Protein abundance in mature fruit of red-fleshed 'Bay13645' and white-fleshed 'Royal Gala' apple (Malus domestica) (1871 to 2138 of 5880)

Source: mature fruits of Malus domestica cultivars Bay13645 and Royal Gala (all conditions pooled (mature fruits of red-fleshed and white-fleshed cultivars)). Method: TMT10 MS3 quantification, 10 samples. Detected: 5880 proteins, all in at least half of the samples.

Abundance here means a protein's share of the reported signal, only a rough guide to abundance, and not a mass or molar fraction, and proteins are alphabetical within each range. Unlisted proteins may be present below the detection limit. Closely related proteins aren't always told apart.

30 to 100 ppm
Gene,Name
4CL1,4-coumarate--CoA ligase
AAT2/AAT1RGC,Alcohol acyl transferase 2
atp8,H(+)-transporting two-sector ATPase
CAMTA1,CAMTA domain class transcription factor
DHN6,Dehydrin 6
DVH24_000358,Transmembrane 9 superfamily member
DVH24_000377,Glyoxylate/succinic semialdehyde reductase 2
DVH24_000793,RRM domain-containing protein
DVH24_000824,Xyloglucan endotransglucosylase/hydrolase
DVH24_000904,Scaffold protein Nfu/NifU N-terminal domain-containing protein
DVH24_001035,fructokinase
DVH24_001041,Adenylosuccinate lyase
DVH24_001480,Cell division cycle protein 48 homolog
DVH24_001588,GST N-terminal domain-containing protein
DVH24_001855,Malate dehydrogenase
DVH24_001920,RRM domain-containing protein
DVH24_001985,NADH dehydrogenase [ubiquinone] 1 alpha subcomplex subunit 13
DVH24_002011,Ubiquinol oxidase
DVH24_002119,Fiber protein Fb15
DVH24_002142,60S acidic ribosomal protein P3
DVH24_002169,Lysine--tRNA ligase
DVH24_002543,amidophosphoribosyltransferase
DVH24_003009,Translocon Sec61/SecY plug domain-containing protein
DVH24_003043,UBC core domain-containing protein
DVH24_003136,Proton pump-interactor 1
DVH24_003713,Single-stranded DNA binding protein Ssb-like OB fold domain-containing protein
DVH24_003778,Proteasome component Ecm29 N-terminal domain-containing protein
DVH24_004410,TOG domain-containing protein
DVH24_004527,Uncharacterized protein
DVH24_005147,Activator of Hsp90 ATPase AHSA1-like N-terminal domain-containing protein
DVH24_005283,Glycerol-3-phosphate dehydrogenase
DVH24_005707,Fe2OG dioxygenase domain-containing protein
DVH24_006188,SOUL heme-binding protein
DVH24_006251,Ubiquinone biosynthesis protein
DVH24_006268,Uricase
DVH24_006270,Exocyst complex subunit Exo70 C-terminal domain-containing protein
DVH24_006446,Uncharacterized protein
DVH24_006488,START domain-containing protein
DVH24_006772,Uncharacterized protein
DVH24_007000,Pantothenate kinase
DVH24_007004,protein-disulfide reductase
DVH24_007006,protein-disulfide reductase
DVH24_007046,AP-1 complex subunit gamma
DVH24_007133,2-oxoadipate dioxygenase/decarboxylase
DVH24_007233,Macro domain-containing protein
DVH24_007301,D-aminoacyl-tRNA deacylase
DVH24_007361,Peptidase A1 domain-containing protein
DVH24_007425,Serine aminopeptidase S33 domain-containing protein
DVH24_007439,J domain-containing protein
DVH24_007607,RING-type E3 ubiquitin transferase
DVH24_008076,"Short-chain dehydrogenase TIC 32, chloroplastic-like"
DVH24_008163,Dirigent protein
DVH24_008277,Uncharacterized protein
DVH24_008303,UBX domain-containing protein
DVH24_008409,Amidase domain-containing protein
DVH24_008448,Coiled-coil domain-containing protein SCD2
DVH24_008647,Pectate lyase
DVH24_008721,Sugar phosphate transporter domain-containing protein
DVH24_008785,Uncharacterized protein
DVH24_009373,"Fructose-1,6-bisphosphatase, cytosolic"
DVH24_009532,Signal recognition particle receptor subunit beta
DVH24_009910,Malate dehydrogenase
DVH24_009949,Phosphatidylinositol-specific phospholipase C X domain-containing protein
DVH24_009966,Subtilisin-like protease fibronectin type-III domain-containing protein
DVH24_010007,Amine oxidase domain-containing protein
DVH24_010058,Protein kinase domain-containing protein
DVH24_010059,Laccase
DVH24_010080,Protein kinase domain-containing protein
DVH24_010102,Isopropylmalate dehydrogenase-like domain-containing protein
DVH24_010233,STI1/HOP DP domain-containing protein
DVH24_010253,Uncharacterized protein
DVH24_010273,Carboxypeptidase
DVH24_010599,Tim44-like domain-containing protein
DVH24_010836,Tr-type G domain-containing protein
DVH24_011193,FAD-binding PCMH-type domain-containing protein
DVH24_011271,ornithine aminotransferase
DVH24_011274,FMN hydroxy acid dehydrogenase domain-containing protein
DVH24_011477,GB1/RHD3-type G domain-containing protein
DVH24_011600,F-box domain-containing protein
DVH24_011897,Peptidase A1 domain-containing protein
DVH24_012216,"glucan endo-1,3-beta-D-glucosidase"
DVH24_012486,Cysteine protease
DVH24_012645,Late embryogenesis abundant protein LEA-2 subgroup domain-containing protein
DVH24_012721,Copper transport protein
DVH24_012944,Thioredoxin domain-containing protein
DVH24_013047,Plastocyanin
DVH24_013057,CCT-beta
DVH24_013067,4-coumarate--CoA ligase
DVH24_013068,Chaperone DnaJ C-terminal domain-containing protein
DVH24_013328,Prefoldin subunit 2
DVH24_013792,Protein transport protein SEC23
DVH24_013802,Hydroxyisourate hydrolase
DVH24_013816,diaminohydroxyphosphoribosylaminopyrimidine deaminase
DVH24_013870,ATP synthase F1 complex delta/epsilon subunit N-terminal domain-containing protein
DVH24_013953,Palmitoyl-protein thioesterase 1
DVH24_014509,Serine hydroxymethyltransferase
DVH24_014552,DUF7642 domain-containing protein
DVH24_014603,Remorin C-terminal domain-containing protein
DVH24_014673,FCP1 homology domain-containing protein
DVH24_015019,Germin-like protein
DVH24_015023,Pectin acetylesterase
DVH24_015239,Glutathione synthetase
DVH24_015392,Rubisco accumulation factor 1 C-terminal domain-containing protein
DVH24_015670,Eukaryotic translation initiation factor 3 subunit J
DVH24_015843,RING-type domain-containing protein
DVH24_015985,Xanthoxin dehydrogenase
DVH24_016184,RRM domain-containing protein
DVH24_016376,non-specific serine/threonine protein kinase
DVH24_016428,cysteine desulfurase
DVH24_016467,Cellulose synthase-like protein G2
DVH24_016544,adenylate kinase
DVH24_017244,Small ribosomal subunit protein uS5c
DVH24_017296,Uncharacterized protein
DVH24_017315,Uncharacterized protein
DVH24_017397,MACPF domain-containing protein
DVH24_017463,"3-oxoacyl-[acyl-carrier-protein] synthase I, chloroplastic"
DVH24_017526,Exocyst component Exo84 C-terminal domain-containing protein
DVH24_017844,Histone H2A
DVH24_017942,Cell wall hydroxyproline-rich glycoprotein
DVH24_017962,Uncharacterized protein
DVH24_017989,Lactoylglutathione lyase
DVH24_018074,Caffeoyl-CoA O-methyltransferase
DVH24_018115,Histone-binding protein RBBP4 N-terminal domain-containing protein
DVH24_018786,Glutaredoxin domain-containing protein
DVH24_018883,Large ribosomal subunit protein uL4 C-terminal domain-containing protein
DVH24_019303,MD-2-related lipid-recognition domain-containing protein
DVH24_019801,HIT domain-containing protein
DVH24_020047,Protein kinase domain-containing protein
DVH24_020439,Glycine cleavage system P protein
DVH24_020481,Aminopeptidase
DVH24_020839,Uncharacterized protein
DVH24_020967,MPN domain-containing protein
DVH24_021961,malate dehydrogenase
DVH24_022056,Thioredoxin domain-containing protein
DVH24_022490,WRKY domain-containing protein
DVH24_022535,Cytochrome P450
DVH24_022543,tripeptidyl-peptidase II
DVH24_022666,RNA helicase
DVH24_022669,Iron-binding zinc finger CDGSH type domain-containing protein
DVH24_022738,Conserved oligomeric Golgi complex subunit 7
DVH24_022838,tRNA-binding domain-containing protein
DVH24_022985,Eukaryotic translation initiation factor 3 subunit F
DVH24_023041,Mitochondrial glycoprotein family protein
DVH24_023043,mannose-1-phosphate guanylyltransferase
DVH24_023164,DNA damage-binding protein 1
DVH24_023330,"3(2),5-bisphosphate nucleotidase"
DVH24_023429,Sucrose synthase
DVH24_023592,Coatomer subunit alpha
DVH24_023956,Serine aminopeptidase S33 domain-containing protein
DVH24_024027,Rab-GAP TBC domain-containing protein
DVH24_024374,S1 motif domain-containing protein
DVH24_024658,"phosphoglucomutase (alpha-D-glucose-1,6-bisphosphate-dependent)"
DVH24_024750,HMA domain-containing protein
DVH24_024831,Reticulon-like protein
DVH24_024946,"glucan endo-1,3-beta-D-glucosidase"
DVH24_025224,U2A/phosphoprotein 32 family A C-terminal domain-containing protein
DVH24_025365,protein-serine/threonine phosphatase
DVH24_025396,Thiaminase-2/PQQC domain-containing protein
DVH24_025439,Bet v I/Major latex protein domain-containing protein
DVH24_025937,Hyaluronan/mRNA-binding protein domain-containing protein
DVH24_025996,Importin N-terminal domain-containing protein
DVH24_026025,Anaphase-promoting complex subunit 4 WD40 domain-containing protein
DVH24_026119,Malate dehydrogenase
DVH24_026242,Uncharacterized protein
DVH24_026545,Morc S5 domain-containing protein
DVH24_027092,NAD-dependent epimerase/dehydratase domain-containing protein
DVH24_027131,CNNM transmembrane domain-containing protein
DVH24_027403,Phosphotransferase
DVH24_027425,Phosphofructokinase domain-containing protein
DVH24_027641,TOG domain-containing protein
DVH24_027770,25.3 kDa vesicle transport protein
DVH24_027824,protein-serine/threonine phosphatase
DVH24_027847,Peroxisomal and mitochondrial division factor 2-like
DVH24_027973,Transmembrane 9 superfamily member
DVH24_028198,t-SNARE coiled-coil homology domain-containing protein
DVH24_028289,Uncharacterized protein
DVH24_028561,NTF2 domain-containing protein
DVH24_028945,Rhodanese domain-containing protein
DVH24_029001,Trafficking protein particle complex subunit
DVH24_029205,Phospholipase/carboxylesterase/thioesterase domain-containing protein
DVH24_029218,Serine-threonine kinase receptor-associated protein
DVH24_029907,Xaa-Pro aminopeptidase P
DVH24_030300,4-hydroxy-4-methyl-2-oxoglutarate aldolase
DVH24_030359,tryptophan--tRNA ligase
DVH24_030461,Leucine-rich repeat-containing N-terminal plant-type domain-containing protein
DVH24_030499,VHS domain-containing protein
DVH24_030678,S-adenosylmethionine synthase
DVH24_030774,4-coumarate--CoA ligase
DVH24_030832,Uncharacterized protein
DVH24_031254,Signal recognition particle 54 kDa protein
DVH24_031260,Protein kinase domain-containing protein
DVH24_031266,Protein kinase domain-containing protein
DVH24_031925,K Homology domain-containing protein
DVH24_031938,Pectinesterase
DVH24_032060,Uncharacterized protein
DVH24_032296,Beta-amylase
DVH24_032483,Glucose-6-phosphate 1-dehydrogenase
DVH24_032649,PH domain-containing protein
DVH24_033033,Large ribosomal subunit protein uL4c
DVH24_033109,BUB1 N-terminal domain-containing protein
DVH24_033147,Ion channel POLLUX
DVH24_033208,Importin N-terminal domain-containing protein
DVH24_033224,Cupin type-1 domain-containing protein
DVH24_033394,Protein phosphatase methylesterase 1
DVH24_033678,Glycosyl transferase family 3 domain-containing protein
DVH24_033885,Ras-related protein Rab11A
DVH24_034218,Cytochrome b5 heme-binding domain-containing protein
DVH24_034449,Methyltransferase type 11 domain-containing protein
DVH24_034494,Translocon-associated protein subunit alpha
DVH24_034508,AIG1-type G domain-containing protein
DVH24_034671,SEC1 family transport protein SLY1-like
DVH24_034730,RING-type domain-containing protein
DVH24_034837,Late embryogenesis abundant protein LEA-2 subgroup domain-containing protein
DVH24_034977,"1,4-alpha-glucan branching enzyme"
DVH24_035535,Coatomer subunit delta
DVH24_035836,Uncharacterized protein
DVH24_036205,AMP deaminase
DVH24_036262,Protein kinase domain-containing protein
DVH24_036626,AB hydrolase-1 domain-containing protein
DVH24_036877,VDE lipocalin domain-containing protein
DVH24_037235,UspA domain-containing protein
DVH24_037293,Uncharacterized protein
DVH24_037447,Pollen Ole e 1 allergen and extensin family protein
DVH24_037593,riboflavin kinase
DVH24_037653,Co-chaperone protein p23
DVH24_037914,Fe2OG dioxygenase domain-containing protein
DVH24_037985,Pyruvate kinase
DVH24_037986,Glucosidase 2 subunit beta
DVH24_038025,Uncharacterized protein
DVH24_038446,CBM20 domain-containing protein
DVH24_038555,Protein kinase domain-containing protein
DVH24_038735,PGG domain-containing protein
DVH24_038832,"Isovaleryl-CoA dehydrogenase, mitochondrial"
DVH24_039041,Pentacotripeptide-repeat region of PRORP domain-containing protein
DVH24_039100,Copper ion binding protein
DVH24_039195,Uncharacterized protein
DVH24_039360,C2 domain-containing protein
DVH24_039546,aminobutyraldehyde dehydrogenase
DVH24_039763,Mitochondrial pyruvate carrier
DVH24_040211,superoxide dismutase
DVH24_040280,Protein kinase domain-containing protein
DVH24_040285,CCZ1/INTU/HSP4 first Longin domain-containing protein
DVH24_040441,cysteine--tRNA ligase
DVH24_040575,BSD domain-containing protein
DVH24_040615,Band 7 domain-containing protein
DVH24_041087,Pyruvate dehydrogenase E1 component subunit beta
DVH24_041248,NFACT RNA-binding domain-containing protein
DVH24_041263,Galactokinase
DVH24_041294,PPIase cyclophilin-type domain-containing protein
DVH24_041407,Cullin family profile domain-containing protein
DVH24_041493,Dienelactone hydrolase domain-containing protein
DVH24_041759,Nardilysin-like
DVH24_041957,Leucine-rich repeat-containing N-terminal plant-type domain-containing protein
DVH24_042033,Enoyl-ACP reductase
DVH24_042044,"1,3-beta-glucan synthase"
DVH24_042362,UspA domain-containing protein
FKBP72a,peptidylprolyl isomerase
GCP2,Glycoprotease 2
MdPIP1a,Plasma membrane intrinsic protein
NPF6.17,Nitrate transporter 1/peptide transporter family protein
OPR2,12-oxophytodienoate reductase
petB,Cytochrome b6
PIP1,Plasma membrane intrinsic protein 1
pUFGluT2,UDP glucose-flavonoid 3-O-glucosyltransferase
rps4,Small ribosomal subunit protein uS4c
TIGa,peptidylprolyl isomerase
UGT71K1,UDP-glycosyltransferase 71K1
ZDS1-1,Zeta-carotene desaturase